## Decellularized liver extracellular matrix scaffolds from wild-type mice after 8 weeks of carbon tetrachloride (rows 1–403 of 2825)

Mice were given carbon tetrachloride (CCl4) injections twice weekly for eight weeks. CCl4 is a liver toxin whose repeated injury drives scarring (fibrosis) through matrix-producing hepatic stellate cells. Liver pieces were then decellularized, a process that strips away cells and leaves the insoluble extracellular matrix scaffold, which was digested and analysed by label-free proteomics. These wild-type animals were the littermate controls in a study of mice lacking Mfap2, a gene encoding a component of elastic microfibrils.

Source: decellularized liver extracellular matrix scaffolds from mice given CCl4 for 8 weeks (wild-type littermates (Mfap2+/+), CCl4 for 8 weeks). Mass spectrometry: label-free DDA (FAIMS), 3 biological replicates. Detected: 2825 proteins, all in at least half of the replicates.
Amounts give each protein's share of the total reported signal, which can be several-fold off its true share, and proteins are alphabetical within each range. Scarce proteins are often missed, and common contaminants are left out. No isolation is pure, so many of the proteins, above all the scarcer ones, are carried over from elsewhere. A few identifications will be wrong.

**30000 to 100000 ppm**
  Col1a1 [P11087]
  Col1a2 [Q01149]
  Fn1 [Q3UHL6]

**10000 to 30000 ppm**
  Alb [P07724]
  Aldh2 [P47738]
  Ass1 [P16460]
  Bhmt [O35490]
  Col4a2 [P08122]
  Eef1a1 [P10126]
  Fbn1 [Q61554]
  Fga [E9PV24]
  Fgb [Q8K0E8]
  Fgg [Q8VCM7]
  Gapdh [A0A0A0MQF6]
  Hmgcs2 [P54869]
  Hspg2 [E9PZ16]
  Lama2 [Q60675]
  Prdx1 [P35700]
  Tgm2 [P21981]

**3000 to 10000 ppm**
  Acaa1b [Q8VCH0]
  Actb [P60710]
  Akr1c6 [P70694]
  Aldh6a1 [Q9EQ20]
  Arg1 [Q61176]
  C3 [P01027]
  Cat [P24270]
  Col6a3 [E9PWQ3]
  Cps1 [Q8C196]
  Ddx3x [Q62167]
  Ecm1 [F8WI14]
  Eln [P54320]
  Emilin1 [Q99K41]
  H2bc3 [Q64475]
  Hnrnpa2b1 [O88569]
  Krt8 [P11679]
  Mat1a [Q91X83]
  Nid1 [P10493]
  Pcbp1 [P60335]
  Plg [P20918]
  Scp2 [P32020]
  Strap [Q9Z1Z2]
  Tuba4a [A0A0A0MQA5]
  Tubb4b [P68372]

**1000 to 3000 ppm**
  Abat [P61922]
  Acaa2 [Q8BWT1]
  Acox1 [Q9R0H0]
  Acsf2 [Q8VCW8]
  Adh1 [P00329]
  Akr1c14 [Q91WT7]
  Aldh1a1 [P24549]
  Aldh4a1 [Q8CHT0]
  Aldob [Q91Y97]
  Apoa4 [P06728]
  Arl8b [Q9CQW2]
  Atp5f1a [Q03265]
  Bola1 [Q9D8S9]
  Cct3 [P80318]
  Cfh [P06909]
  Clu [Q06890]
  Col14a1 [B7ZNH7]
  Col3a1 [P08121]
  Col4a1 [P02463]
  Col5a2 [Q3U962]
  Col6a2 [Q02788]
  Cyp2c29 [Q64458]
  Ddx5 [Q61656]
  Dnmt3a [O88508]
  Eef2 [P58252]
  Efhd2 [Q8C845]
  Ehhadh [Q9DBM2]
  Eif4a1 [P60843]
  Etfb [Q9DCW4]
  Fbn2 [Q61555]
  Fmo5 [P97872]
  Gc [P21614]
  Gpd1 [E0CXN5]
  H2ac20 [Q64523]
  Hadha [Q8BMS1]
  Hdlbp [Q8VDJ3]
  Hnrnpa3 [Q8BG05]
  Hnrnph1 [Q8C2Q7]
  Hnrnpk [P61979]
  Hnrnpm [Q9D0E1]
  Hnrnpu [Q8VEK3]
  Hpx [Q91X72]
  Hsd17b4 [P51660]
  Hsp90b1 [P08113]
  Hspa8 [P63017]
  Hspb1 [P14602]
  Hspd1 [P63038]
  Iqgap2 [Q3UQ44]
  Khsrp [Q3U0V1]
  Kif2a [P28740]
  Krt18 [P05784]
  Lama5 [Q61001]
  Lasp1 [Q61792]
  Lgals9 [G3X9T7]
  Lyn [P25911]
  Mri1 [Q9CQT1]
  Mthfd1 [Q922D8]
  Ndrg2 [Q9QYG0]
  Nfxl1 [E9Q8I7]
  Nid2 [O88322]
  Pabpc1 [P29341]
  Pah [P16331]
  Pcx [G5E8R3]
  Pdia3 [P27773]
  Plec [Q9QXS1]
  Prg2 [Q61878]
  Ptbp1 [P17225]
  Rbm14 [Q8C2Q3]
  Rps27a [P62983]
  Rps3 [P62908]
  Rrbp1 [A2AVJ7]
  Sardh [Q99LB7]
  Sec31a [Q3UPL0]
  Septin11 [Q8C1B7]
  Sfpq [Q8VIJ6]
  Slc3a2 [P10852]
  Snd1 [Q78PY7]
  Stk38l [Q7TSE6]
  Tcp1 [P11983]
  Tf [Q921I1]
  Tjp3 [Q921G9]
  Tln1 [P26039]
  Tuba1c [P68373]
  Tufm [Q8BFR5]
  Vim [P20152]
  Vwa8 [Q8CC88]

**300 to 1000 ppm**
  A1cf [Q5YD48]
  Abcb4 [P21440]
  Abcf1 [Q6P542]
  Acaa1a [Q921H8]
  Acaca [Q5SWU9]
  Acad11 [A0A0R4J0I6]
  Acadm [P45952]
  Acads [Q07417]
  Acat1 [Q8QZT1]
  Acox2 [Q9QXD1]
  Acsl1 [D3Z041]
  Acsl4 [Q9QUJ7]
  Actg2 [P63268]
  Actn1 [A1BN54]
  Adh5 [P28474]
  Adk [P55264]
  Afdn [Q9QZQ1]
  Agfg2 [Q3TBU7]
  Ahcy [P50247]
  Ahnak [E9Q616]
  Ak3 [Q9WTP7]
  Aldh1b1 [Q9CZS1]
  Aldh8a1 [Q8BH00]
  Aldh9a1 [Q9JLJ2]
  Ambp [Q07456]
  Ap2b1 [Q9DBG3]
  Ap2m1 [P84091]
  Apoa1 [Q00623]
  Apob [E9Q414]
  Apoe [P08226]
  Apoh [Q01339]
  Arhgdia [Q99PT1]
  Asgr1 [P34927]
  Asl [Q91YI0]
  Atp1a1 [Q8VDN2]
  Atp5f1b [P56480]
  Atp5f1d [Q9D3D9]
  Baiap2l1 [Q9DBJ3]
  Bckdha [Q3U3J1]
  Bdh1 [Q80XN0]
  Bzw1 [A0A087WQS2]
  C2cd2 [E9Q3C1]
  Cald1 [Q8VCQ8]
  Calr [P14211]
  Capzb [A2AMW0]
  Cbr1 [P48758]
  Ccdc6 [D3YZP9]
  Cct2 [P80314]
  Cct4 [P80315]
  Cct6a [Q52KG9]
  Cct7 [A0A0N4SV00]
  Cct8 [P42932]
  Cdc42bpb [Q7TT50]
  Celf1 [P28659]
  Ces3a [Q63880]
  Cfl1 [P18760]
  Cgn [E9QMC1]
  Cltb [Q6IRU5]
  Cltc [Q68FD5]
  Cnn3 [Q9DAW9]
  Cnpy4 [D3Z0T5]
  Coasy [Q9DBL7]
  Col6a1 [Q04857]
  Copa [Q8CIE6]
  Cox6b1 [P56391]
  Cp [G3X8Q5]
  Ctnna1 [P26231]
  Ctnnb1 [Q02248]
  Ctnnd1 [D3Z2H2]
  Ctsb [P10605]
  Ctsd [P18242]
  Cyb5r3 [Q9DCN2]
  Cyp2a12 [P56593]
  Cyp2c50 [Q91X77]
  Cyp2e1 [Q05421]
  Cyp3a11 [Q64459]
  Dars1 [Q922B2]
  Ddi2 [A2ADY9]
  Ddx17 [Q501J6]
  Ddx21 [Q9JIK5]
  Ddx39b [Q9Z1N5]
  Ddx6 [P54823]
  Decr1 [Q9CQ62]
  Dhx15 [O35286]
  Dnajb11 [Q99KV1]
  Dnm2 [Q3TCR7]
  Dpysl2 [O08553]
  Dsp [E9Q557]
  Dstn [Q9R0P5]
  Eci2 [Q9WUR2]
  Efemp1 [Q8BPB5]
  Egfr [Q01279]
  Ehd3 [Q9QXY6]
  Eif2s2 [Q99L45]
  Eif3f [Q9DCH4]
  Eif4g1 [E9Q9E1]
  Eif4g2 [F7CBP1]
  Eif4h [Q9WUK2]
  Elavl1 [P70372]
  Elp2 [Q91WG4]
  Eno1 [P17182]
  Eps8 [Q08509]
  Eps8l2 [Q99K30]
  Epx [P49290]
  Esd [Q9R0P3]
  Etfa [Q99LC5]
  F13b [Q07968]
  F2 [H7BX99]
  FAM120A [Q6A0A9]
  Fasn [P19096]
  Fbln5 [A0A1Y7VJW9]
  Fkbp2 [P45878]
  Flna [B7FAV1]
  Fubp1 [A0A0G2JFY5]
  Fus [P56959]
  G3bp1 [P97855]
  Galk1 [Q9R0N0]
  Gcdh [A0A0A0MQ68]
  Glud1 [P26443]
  Gm38431 [A0A1L1SRY4]
  Gm7324 [A0A2I3BRL8]
  Gmfg [Q9ERL7]
  Golga2 [A0A6I8MX07]
  Gpt2 [Q8BGT5]
  Gpx1 [P11352]
  Gpx3 [P46412]
  Gspt1 [Q8R050]
  Gsta1 [P13745]
  Gsta3 [P30115]
  Gstm1 [P10649]
  Gstm3 [P19639]
  Gstp1 [P19157]
  Gstz1 [Q9WVL0]
  H1-2 [P15864]
  H3-3a [P84244]
  H4c1 [P62806]
  Hadhb [Q99JY0]
  Hint2 [Q9D0S9]
  Hmgcl [P38060]
  Hnrnpc [Q9Z204]
  Hnrnpd [Q60668]
  Hnrnpdl [F6VQH5]
  Hnrnpf [Q9Z2X1]
  Hnrnph2 [P70333]
  Hnrnpl [G5E924]
  Hp [Q61646]
  Hsdl2 [Q2TPA8]
  Hsp90ab1 [P11499]
  Hspa1a [Q61696]
  Hspa5 [P20029]
  Hspa9 [P38647]
  Hspe1 [Q64433]
  Hsph1 [Q61699]
  Hyou1 [Q9JKR6]
  Idh2 [P54071]
  Ifit1 [Q64282]
  Igf2bp2 [Q5SF07]
  Iqgap1 [Q9JKF1]
  Itih4 [E9Q5L2]
  Kng1 [O08677]
  Lamb2 [Q61292]
  Lamc1 [F8VQJ3]
  Lcp1 [Q61233]
  Lgals3 [P16110]
  Lmna [P48678]
  Lonp1 [Q8CGK3]
  Lpp [Q8BFW7]
  Lrrc59 [Q922Q8]
  Lum [P51885]
  Mapre1 [Q61166]
  Matr3 [Q8K310]
  Mfap2 [Q99PM0]
  Mgst1 [Q91VS7]
  Msn [P26041]
  Mttp [O08601]
  Myh9 [Q8VDD5]
  Naip2 [Q9QUK4]
  Nars [A0A498WGK2]
  Ncl [P09405]
  Nectin2 [P32507]
  Nedd4 [P46935]
  Nono [Q99K48]
  Nudcd2 [Q9CQ48]
  P4hb [P09103]
  Palld [Q9ET54]
  Pals2 [Q9JLB0]
  Papola [Q61183]
  Papss2 [O88428]
  Parp9 [Q8CAS9]
  Pcbp2 [Q61990]
  Pcyt2 [Q922E4]
  Pdcd6ip [Q9WU78]
  Pdlim1 [O70400]
  Pdlim5 [D9J301]
  Pecr [Q99MZ7]
  Phyh [O35386]
  Picalm [Q7M6Y3]
  Pklr [E9Q509]
  Ppia [P17742]
  Prelp [Q9JK53]
  Prodh2 [Q8VCZ9]
  Ptk2 [P34152]
  Pygl [Q9ET01]
  Pzp [Q61838]
  Qars [D3Z158]
  Rab1a [Q5SW88]
  Rabep1 [O35551]
  Rack1 [P68040]
  Rad23b [P54728]
  Raly [Q64012]
  Rdh7 [O88451]
  Rida [P52760]
  Rnh1 [A0A1B0GSG5]
  Rpl23 [P62830]
  Rpl34 [Q9D1R9]
  Rps11 [P62281]
  Rps15a [F8WJ41]
  Rps16 [P14131]
  Rps18 [S4R1N6]
  Rps2 [P25444]
  Rps3a [P97351]
  Rps4x [P62702]
  Rps9 [Q6ZWN5]
  Rpsa [P14206]
  S100a11 [P50543]
  Sae1 [Q9R1T2]
  Sdha [Q8K2B3]
  Sds [Q8VBT2]
  Sec23a [E9Q1S3]
  Sec24a [Q3U2P1]
  Sec24d [Q6NXL1]
  Selenbp1 [P17563]
  Serpinf2 [Q61247]
  Shmt2 [Q9CZN7]
  Slco1b2 [Q9JJL3]
  Snx1 [Q6NZD2]
  Snx12 [Q3TGS7]
  Snx5 [Q9D8U8]
  Snx6 [Q6P8X1]
  Sorbs2 [Q3UTJ2]
  Sptan1 [A3KGU9]
  Sri [Q6P069]
  Stat1 [Q8C3V4]
  Stat3 [P42227]
  Steap4 [Q923B6]
  Sucla2 [Q9Z2I9]
  Suclg1 [Q9WUM5]
  Suclg2 [Q9Z2I8]
  Sult1a1 [E9QNL5]
  Supt5h [O55201]
  Syncrip [Q7TMK9]
  Tagln2 [Q9WVA4]
  Tfg [Q9Z1A1]
  Tgfbi [P82198]
  Tkfc [Q8VC30]
  Tmt1b [Q9DD20]
  Tns1 [A0A087WQ94]
  Tpm3 [E9Q5J9]
  Trip11 [E9Q512]
  Tst [P52196]
  Ttc36 [Q8VBW8]
  Ttpa [A2AIT6]
  Tubb2a [Q7TMM9]
  Tubb5 [P99024]
  Ubqln1 [Q8R317]
  Ugdh [O70475]
  Ugt1a1 [Q63886]
  Uox [P25688]
  Upf1 [Q9EPU0]
  Usp14 [E9PYI8]
  Utrn [E9Q6R7]
  Vtn [P29788]
  Xylb [Q3TNA1]
  Znfx1 [Q8R151]

Fibrillar collagen I chains and fibronectin lead the list; other prominent matrix proteins include fibrillin-1, transglutaminase 2, type VI collagen, EMILIN-1 and elastin, along with basement-membrane components such as laminin alpha-2, perlecan, type IV collagen and nidogen-1. Fibrinogen, plasminogen and complement C3 show that blood-derived proteins remain trapped in the scaffold. Hepatocyte enzymes such as Cps1, Ass1, Arg1, Bhmt and Hmgcs2 also appear, which shows that decellularization left some cellular material behind. Values are each protein's share of the total signal, not absolute amounts.